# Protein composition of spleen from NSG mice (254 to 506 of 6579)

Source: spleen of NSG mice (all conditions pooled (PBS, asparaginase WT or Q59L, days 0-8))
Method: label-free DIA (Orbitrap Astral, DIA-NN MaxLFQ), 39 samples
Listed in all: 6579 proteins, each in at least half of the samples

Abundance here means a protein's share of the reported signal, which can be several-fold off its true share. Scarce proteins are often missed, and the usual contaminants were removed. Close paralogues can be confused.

254. Arhgdib Rho GDP-dissociation inhibitor 2 [Q61599]; 0.06%
255. Tubb2a Tubulin beta-2A chain [Q7TMM9]; 0.06%
256. G6pdx Glucose-6-phosphate 1-dehydrogenase X [Q00612]; 0.06%
257. Gstp1 Glutathione S-transferase P 1 [P19157]; 0.06%
258. Rpl30 Large ribosomal subunit protein eL30 [P62889]; 0.059%
259. Creg1 Protein CREG1 [O88668]; 0.059%
260. Esd S-formylglutathione hydrolase [Q9R0P3]; 0.058%
261. Mylk Myosin light chain kinase, smooth muscle [Q6PDN3]; 0.058%
262. Rps21 Small ribosomal subunit protein eS21 [Q9CQR2]; 0.058%
263. Eef1d Elongation factor 1-delta [P57776]; 0.058%
264. Mthfd1 C-1-tetrahydrofolate synthase, cytoplasmic [Q922D8]; 0.058%
265. Pcna Proliferating cell nuclear antigen [P17918]; 0.057%
266. Cyba Cytochrome b-245 light chain [Q61462]; 0.057%
267. Dpysl2 Dihydropyrimidinase-related protein 2 [O08553]; 0.057%
268. Lta4h Leukotriene A-4 hydrolase [P24527]; 0.056%
269. Atp5mf ATP synthase F(0) complex subunit f, mitochondrial [P56135]; 0.056%
270. Ndufa4 Cytochrome c oxidase subunit NDUFA4 [Q62425]; 0.056%
271. Rap1b Ras-related protein Rap-1b [Q99JI6]; 0.056%
272. Ctsz Cathepsin Z [Q9WUU7]; 0.055%
273. Anxa3 Annexin A3 [O35639]; 0.055%
274. Ap1b1 AP-1 complex subunit beta-1 [O35643]; 0.055%
275. Ftl1 Ferritin light chain 1 [P29391]; 0.055%
276. Cnn1 Calponin-1 [Q08091]; 0.055%
277. Ptbp1 Polypyrimidine tract-binding protein 1 [P17225]; 0.055%
278. Trim28 Transcription intermediary factor 1-beta [Q62318]; 0.054%
279. Nans N-acetylneuraminate-9-phosphate synthase [Q99J77]; 0.054%
280. Tufm Elongation factor Tu, mitochondrial [Q8BFR5]; 0.054%
281. Lmnb1 Lamin-B1 [P14733]; 0.054%
282. Cd36 Platelet glycoprotein 4 [Q08857]; 0.054%
283. Ptpa Serine/threonine-protein phosphatase 2A activator [P58389]; 0.053%
284. Ap2a1 AP-2 complex subunit alpha-1 [P17426]; 0.053%
285. Nap1l1 Nucleosome assembly protein 1-like 1 [P28656]; 0.053%
286. Atic Bifunctional purine biosynthesis protein ATIC [Q9CWJ9]; 0.053%
287. Tpp1 Tripeptidyl-peptidase 1 [O89023]; 0.052%
288. Ddx3y ATP-dependent RNA helicase DDX3Y [Q62095]; 0.052%
289. H1-5 Histone H1.5 [P43276]; 0.052%
290. Impdh2 Inosine-5'-monophosphate dehydrogenase 2 [P24547]; 0.052%
291. Vcp Transitional endoplasmic reticulum ATPase [Q01853]; 0.052%
292. Cct7 T-complex protein 1 subunit eta [P80313]; 0.052%
293. Hnrnpa0 Heterogeneous nuclear ribonucleoprotein A0 [Q9CX86]; 0.052%
294. Hnrnph1 Heterogeneous nuclear ribonucleoprotein H [O35737]; 0.052%
295. Rpl23 Large ribosomal subunit protein uL14 [P62830]; 0.052%
296. Plek Pleckstrin [Q9JHK5]; 0.051%
297. Ddx17 Probable ATP-dependent RNA helicase DDX17 [Q501J6]; 0.051%
298. Srsf6 Serine/arginine-rich splicing factor 6 [Q3TWW8]; 0.051%
299. Gsto1 Glutathione S-transferase omega-1 [O09131]; 0.051%
300. Sars1 Serine--tRNA ligase, cytoplasmic [P26638]; 0.051%
301. Ehd1 EH domain-containing protein 1 [Q9WVK4]; 0.051%
302. Zyx Zyxin [Q62523]; 0.051%
303. Eif2s1 Eukaryotic translation initiation factor 2 subunit 1 [Q6ZWX6]; 0.051%
304. Atp5f1c ATP synthase F(1) complex subunit gamma, mitochondrial [Q91VR2]; 0.05%
305. Kpnb1 Importin subunit beta-1 [P70168]; 0.05%
306. Cct4 T-complex protein 1 subunit delta [P80315]; 0.05%
307. Itga2b Integrin alpha-IIb [Q9QUM0]; 0.05%
308. Mif Macrophage migration inhibitory factor [P34884]; 0.05%
309. Rsu1 Ras suppressor protein 1 [Q01730]; 0.05%
310. Epb42 Protein 4.2 [P49222]; 0.049%
311. Lcn2 Neutrophil gelatinase-associated lipocalin [P11672]; 0.049%
312. Gpd1 Glycerol-3-phosphate dehydrogenase [NAD(+)], cytoplasmic [P13707]; 0.049%
313. Ahsp Alpha-hemoglobin-stabilizing protein [Q9CY02]; 0.049%
314. Rpl18a Large ribosomal subunit protein eL20 [P62717]; 0.049%
315. Rab33b Ras-related protein Rab-33B [O35963]; 0.049%
316. Aco2 Aconitate hydratase, mitochondrial [Q99KI0]; 0.049%
317. Pdia4 Protein disulfide-isomerase A4 [P08003]; 0.049%
318. Acp1 Low molecular weight phosphotyrosine protein phosphatase [Q9D358]; 0.048%
319. Psma6 Proteasome subunit alpha type-6 [Q9QUM9]; 0.048%
320. Snrpe Small nuclear ribonucleoprotein E [P62305]; 0.048%
321. Eif3a Eukaryotic translation initiation factor 3 subunit A [P23116]; 0.048%
322. Sptbn1 Spectrin beta chain, non-erythrocytic 1 [Q62261]; 0.047%
323. Fabp5 Fatty acid-binding protein 5 [Q05816]; 0.047%
324. Rpn1 Dolichyl-diphosphooligosaccharide--protein glycosyltransferase subunit 1 [Q91YQ5]; 0.047%
325. Ube2l3 Ubiquitin-conjugating enzyme E2 L3 [P68037]; 0.047%
326. Fhl1 Four and a half LIM domains protein 1 [P97447]; 0.047%
327. Khdrbs1 KH domain-containing, RNA-binding, signal transduction-associated protein 1 [Q60749]; 0.047%
328. Ddost Dolichyl-diphosphooligosaccharide--protein glycosyltransferase 48 kDa subunit [O54734]; 0.047%
329. Spta1 Spectrin alpha chain, erythrocytic 1 [P08032]; 0.047%
330. Tcp1 T-complex protein 1 subunit alpha [P11983]; 0.046%
331. Srsf7 Serine/arginine-rich splicing factor 7 [Q8BL97]; 0.046%
332. Itgb1 Integrin beta-1 [P09055]; 0.046%
333. Psma4 Proteasome subunit alpha type-4 [Q9R1P0]; 0.046%
334. Eif3l Eukaryotic translation initiation factor 3 subunit L [Q8QZY1]; 0.046%
335. Aars1 Alanine--tRNA ligase, cytoplasmic [Q8BGQ7]; 0.046%
336. Tfrc Transferrin receptor protein 1 [Q62351]; 0.046%
337. Usp5 Ubiquitin carboxyl-terminal hydrolase 5 [P56399]; 0.046%
338. Dars1 Aspartate--tRNA ligase, cytoplasmic [Q922B2]; 0.046%
339. Snrnp70 U1 small nuclear ribonucleoprotein 70 kDa [Q62376]; 0.046%
340. Gp1ba Platelet glycoprotein Ib alpha chain [O35930]; 0.045%
341. Got2 Aspartate aminotransferase, mitochondrial [P05202]; 0.045%
342. Rpl32 Large ribosomal subunit protein eL32 [P62911]; 0.045%
343. Tpm3-rs7 Tropomyosin 3, related sequence 7 [D3Z2H9]; 0.045%
344. Anxa4 Annexin A4 [P97429]; 0.045%
345. C3 Complement C3 [P01027]; 0.045%
346. Stom Stomatin [P54116]; 0.045%
347. Psmb4 Proteasome subunit beta type-4 [P99026]; 0.044%
348. Nampt Nicotinamide phosphoribosyltransferase [Q99KQ4]; 0.044%
349. Scp2 Sterol carrier protein 2 [P32020]; 0.044%
350. Rab5c Ras-related protein Rab-5C [P35278]; 0.044%
351. Vdac3 Non-selective voltage-gated ion channel VDAC3 [Q60931]; 0.044%
352. Hadha Trifunctional enzyme subunit alpha, mitochondrial [Q8BMS1]; 0.044%
353. Alad Delta-aminolevulinic acid dehydratase [P10518]; 0.044%
354. Eprs1 Bifunctional glutamate/proline--tRNA ligase [Q8CGC7]; 0.044%
355. Rab5a Ras-related protein Rab-5A [Q9CQD1]; 0.044%
356. Srsf3 Serine/arginine-rich splicing factor 3 [P84104]; 0.044%
357. Cfl2 Cofilin-2 [P45591]; 0.043%
358. Septin7 Septin-7 [O55131]; 0.043%
359. Hprt1 Hypoxanthine-guanine phosphoribosyltransferase [P00493]; 0.043%
360. Dync1h1 Cytoplasmic dynein 1 heavy chain 1 [Q9JHU4]; 0.043%
361. Cat Catalase [P24270]; 0.043%
362. Snrpd2 Small nuclear ribonucleoprotein Sm D2 [P62317]; 0.043%
363. Idh3a Isocitrate dehydrogenase [NAD] subunit alpha, mitochondrial [Q9D6R2]; 0.043%
364. Selenbp1 Methanethiol oxidase [P17563]; 0.043%
365. H2-L H-2 class I histocompatibility antigen, L-D alpha chain [P01897]; 0.042%
366. Anxa7 Annexin A7 [Q07076]; 0.042%
367. Copa Coatomer subunit alpha [Q8CIE6]; 0.042%
368. Coro1c Coronin-1C [Q9WUM4]; 0.042%
369. Hspa9 Stress-70 protein, mitochondrial [P38647]; 0.042%
370. Ank1 Ankyrin-1 [Q02357]; 0.042%
371. Sptb Spectrin beta chain, erythrocytic [P15508]; 0.042%
372. Cad Multifunctional protein CAD [B2RQC6]; 0.042%
373. Aldh9a1 4-trimethylaminobutyraldehyde dehydrogenase [Q9JLJ2]; 0.041%
374. Lars1 Leucine--tRNA ligase, cytoplasmic [Q8BMJ2]; 0.041%
375. Myo1d Unconventional myosin-Id [Q5SYD0]; 0.041%
376. Etfb Electron transfer flavoprotein subunit beta [Q9DCW4]; 0.041%
377. Sar1b Small COPII coat GTPase SAR1B [Q9CQC9]; 0.041%
378. Septin11 Septin-11 [Q8C1B7]; 0.041%
379. Cycs Cytochrome c, somatic [P62897]; 0.041%
380. Samhd1 Deoxynucleoside triphosphate triphosphohydrolase SAMHD1 [Q60710]; 0.041%
381. Elavl1 ELAV-like protein 1 [P70372]; 0.041%
382. Ube2n Ubiquitin-conjugating enzyme E2 N [P61089]; 0.041%
383. Lasp1 LIM and SH3 domain protein 1 [Q61792]; 0.04%
384. Atp6v1e1 V-type proton ATPase subunit E 1 [P50518]; 0.04%
385. Phb2 Prohibitin-2 [O35129]; 0.04%
386. Naca Nascent polypeptide-associated complex subunit alpha, muscle-specific form [P70670]; 0.04%
387. Calm1/Calm2/Calm3 Calmodulin-1 [P0DP26]; 0.04%
388. Mcm5 DNA replication licensing factor MCM5 [P49718]; 0.04%
389. Atp2a2 Sarcoplasmic/endoplasmic reticulum calcium ATPase 2 [O55143]; 0.04%
390. Psme1 Proteasome activator complex subunit 1 [P97371]; 0.04%
391. Upk3b Uroplakin-3b [Q80YF6]; 0.04%
392. Erp29 Endoplasmic reticulum resident protein 29 [P57759]; 0.04%
393. Sfpq Splicing factor, proline- and glutamine-rich [Q8VIJ6]; 0.04%
394. Ap2m1 AP-2 complex subunit mu [P84091]; 0.04%
395. Fus RNA-binding protein FUS [P56959]; 0.04%
396. Myl9 Myosin regulatory light polypeptide 9 [Q9CQ19]; 0.04%
397. Urod Uroporphyrinogen decarboxylase [P70697]; 0.04%
398. Epb41 Protein 4.1 [P48193]; 0.04%
399. Rbm3 RNA-binding protein 3 [O89086]; 0.039%
400. Hyou1 Hypoxia up-regulated protein 1 [Q9JKR6]; 0.039%
401. Ddx5 Probable ATP-dependent RNA helicase DDX5 [Q61656]; 0.039%
402. Eif3b Eukaryotic translation initiation factor 3 subunit B [Q8JZQ9]; 0.039%
403. Serpinb1a Leukocyte elastase inhibitor A [Q9D154]; 0.039%
404. Tpm4 Tropomyosin alpha-4 chain [Q6IRU2]; 0.039%
405. Bgn Biglycan [P28653]; 0.039%
406. Marcks Myristoylated alanine-rich C-kinase substrate [P26645]; 0.039%
407. Cct8 T-complex protein 1 subunit theta [P42932]; 0.039%
408. Mug1 Murinoglobulin-1 [P28665]; 0.039%
409. Col6a2 Collagen alpha-2(VI) chain [Q02788]; 0.039%
410. Ap2a2 AP-2 complex subunit alpha-2 [P17427]; 0.038%
411. Mcm2 DNA replication licensing factor MCM2 [P97310]; 0.038%
412. Pgam1 Phosphoglycerate mutase 1 [Q9DBJ1]; 0.038%
413. Tgm2 Protein-glutamine gamma-glutamyltransferase 2 [P21981]; 0.038%
414. Nsf Vesicle-fusing ATPase [P46460]; 0.038%
415. Hspa4 Heat shock 70 kDa protein 4 [Q61316]; 0.038%
416. Srsf1 Serine/arginine-rich splicing factor 1 [Q6PDM2]; 0.038%
417. Septin9 Septin-9 [Q80UG5]; 0.038%
418. Lmna Prelamin-A/C [P48678]; 0.038%
419. Mpp1 55 kDa erythrocyte membrane protein [P70290]; 0.038%
420. Ahnak AHNAK nucleoprotein [E9Q616]; 0.038%
421. Ptgs1 Prostaglandin G/H synthase 1 [P22437]; 0.038%
422. Pgp Glycerol-3-phosphate phosphatase [Q8CHP8]; 0.038%
423. Lum Lumican [P51885]; 0.038%
424. Vps35 Vacuolar protein sorting-associated protein 35 [Q9EQH3]; 0.038%
425. Tubb1 Tubulin beta-1 chain [A2AQ07]; 0.037%
426. Pura Transcriptional activator protein Pur-alpha [P42669]; 0.037%
427. Ehd4 EH domain-containing protein 4 [Q9EQP2]; 0.037%
428. Vdac1 Non-selective voltage-gated ion channel VDAC1 [Q60932]; 0.037%
429. Syncrip Heterogeneous nuclear ribonucleoprotein Q [Q7TMK9]; 0.037%
430. Hint1 Adenosine 5'-monophosphoramidase HINT1 [P70349]; 0.037%
431. Khsrp Far upstream element-binding protein 2 [Q3U0V1]; 0.037%
432. Sorbs2 Sorbin and SH3 domain-containing protein 2 [Q3UTJ2]; 0.037%
433. Eif4e Eukaryotic translation initiation factor 4E [P63073]; 0.037%
434. Col14a1 Collagen alpha-1(XIV) chain [Q80X19]; 0.037%
435. Ngp Neutrophilic granule protein [O08692]; 0.036%
436. Pfas Phosphoribosylformylglycinamidine synthase [Q5SUR0]; 0.036%
437. Ptprc Receptor-type tyrosine-protein phosphatase C [P06800]; 0.036%
438. Pdia6 Protein disulfide-isomerase A6 [Q922R8]; 0.036%
439. Snrnp200 U5 small nuclear ribonucleoprotein 200 kDa helicase [Q6P4T2]; 0.036%
440. Rpn2 Dolichyl-diphosphooligosaccharide--protein glycosyltransferase subunit 2 [Q9DBG6]; 0.036%
441. Ttr Transthyretin [P07309]; 0.036%
442. Ap1m1 AP-1 complex subunit mu-1 [P35585]; 0.036%
443. Hemgn Hemogen [Q9ERZ0]; 0.036%
444. Dnm2 Dynamin-2 [P39054]; 0.036%
445. Ptpn6 Tyrosine-protein phosphatase non-receptor type 6 [P29351]; 0.036%
446. Sh3bgrl3 SH3 domain-binding glutamic acid-rich-like protein 3 [Q91VW3]; 0.036%
447. Carhsp1 Calcium-regulated heat stable protein 1 [Q9CR86]; 0.036%
448. Cpne3 Copine-3 [Q8BT60]; 0.036%
449. Rtn4 Reticulon-4 [Q99P72]; 0.035%
450. Pdlim5 PDZ and LIM domain protein 5 [Q8CI51]; 0.035%
451. Lamp1 Lysosome-associated membrane glycoprotein 1 [P11438]; 0.035%
452. Pygb Glycogen phosphorylase, brain form [Q8CI94]; 0.035%
453. Sdhb Succinate dehydrogenase [ubiquinone] iron-sulfur subunit, mitochondrial [Q9CQA3]; 0.035%
454. Gsta3 Glutathione S-transferase A3 [P30115]; 0.035%
455. Hexb Beta-hexosaminidase subunit beta [P20060]; 0.035%
456. Idh2 Isocitrate dehydrogenase [NADP], mitochondrial [P54071]; 0.035%
457. Rnh1 Ribonuclease inhibitor [Q91VI7]; 0.035%
458. Snx2 Sorting nexin-2 [Q9CWK8]; 0.034%
459. Rpl34 Large ribosomal subunit protein eL34 [Q9D1R9]; 0.034%
460. Psmc5 26S proteasome regulatory subunit 8 [P62196]; 0.034%
461. Fh Fumarate hydratase, mitochondrial [P97807]; 0.034%
462. Ewsr1 RNA-binding protein EWS [Q61545]; 0.034%
463. Acp5 Tartrate-resistant acid phosphatase type 5 [Q05117]; 0.034%
464. Cav1 Caveolin-1 [P49817]; 0.034%
465. Ttll12 Tubulin--tyrosine ligase-like protein 12 [Q3UDE2]; 0.034%
466. Copb1 Coatomer subunit beta [Q9JIF7]; 0.034%
467. Cmbl Carboxymethylenebutenolidase homolog [Q8R1G2]; 0.034%
468. Ncbp2as2 Ncbp2 antisense 2 (head to head) [A0A0J9YTR2]; 0.034%
469. Gnas Guanine nucleotide-binding protein G(s) subunit alpha isoforms XLas [Q6R0H7]; 0.034%
470. Eif3c Eukaryotic translation initiation factor 3 subunit C [Q8R1B4]; 0.034%
471. Aldh1a1 Aldehyde dehydrogenase 1A1 [P24549]; 0.034%
472. Arl1 ADP-ribosylation factor-like protein 1 [P61211]; 0.034%
473. Gstm5 Glutathione S-transferase Mu 5 [P48774]; 0.034%
474. Aimp2 Aminoacyl tRNA synthase complex-interacting multifunctional protein 2 [Q8R010]; 0.034%
475. Psmb1 Proteasome subunit beta type-1 [O09061]; 0.034%
476. Palld Palladin [Q9ET54]; 0.034%
477. Des Desmin [P31001]; 0.034%
478. Acadm Medium-chain specific acyl-CoA dehydrogenase, mitochondrial [P45952]; 0.033%
479. Adss2 Adenylosuccinate synthetase isozyme 2 [P46664]; 0.033%
480. Nars1 Asparagine--tRNA ligase, cytoplasmic [Q8BP47]; 0.033%
481. Afg2a ATPase family gene 2 protein homolog A [Q3UMC0]; 0.033%
482. Sptan1 Spectrin alpha chain, non-erythrocytic 1 [P16546]; 0.033%
483. Itgb2 Integrin beta-2 [P11835]; 0.033%
484. Eef1b Elongation factor 1-beta [O70251]; 0.033%
485. Ada Adenosine deaminase [P03958]; 0.033%
486. Uqcrc1 Cytochrome b-c1 complex subunit 1, mitochondrial [Q9CZ13]; 0.033%
487. Ahsa1 Activator of 90 kDa heat shock protein ATPase homolog 1 [Q8BK64]; 0.033%
488. Cand1 Cullin-associated NEDD8-dissociated protein 1 [Q6ZQ38]; 0.033%
489. Capza1 F-actin-capping protein subunit alpha-1 [P47753]; 0.033%
490. Uqcrc2 Cytochrome b-c1 complex subunit 2, mitochondrial [Q9DB77]; 0.033%
491. Isg15 Ubiquitin-like protein ISG15 [Q64339]; 0.033%
492. Pip4k2a Phosphatidylinositol 5-phosphate 4-kinase type-2 alpha [O70172]; 0.032%
493. Impa1 Inositol monophosphatase 1 [O55023]; 0.032%
494. Paox Peroxisomal N(1)-acetyl-spermine/spermidine oxidase [Q8C0L6]; 0.032%
495. Clca3a1 Calcium-activated chloride channel regulator 3A-1 [Q9QX15]; 0.032%
496. Ogdh 2-oxoglutarate dehydrogenase complex component E1 [Q60597]; 0.032%
497. Mcm7 DNA replication licensing factor MCM7 [Q61881]; 0.032%
498. Hsd17b4 Peroxisomal multifunctional enzyme type 2 [P51660]; 0.032%
499. Tpm3 Tropomyosin alpha-3 chain [P21107]; 0.032%
500. Nme2 Nucleoside diphosphate kinase B [Q01768]; 0.032%
501. Cavin2 Caveolae-associated protein 2 [Q63918]; 0.032%
502. Mcm6 DNA replication licensing factor MCM6 [P97311]; 0.032%
503. Kifc1 Kinesin-like protein KIFC1 [Q9QWT9]; 0.032%
504. Hmgb2 High mobility group protein B2 [P30681]; 0.032%
505. Tsn Translin [Q62348]; 0.032%
506. Serbp1 SERPINE1 mRNA-binding protein 1 [Q9CY58]; 0.032%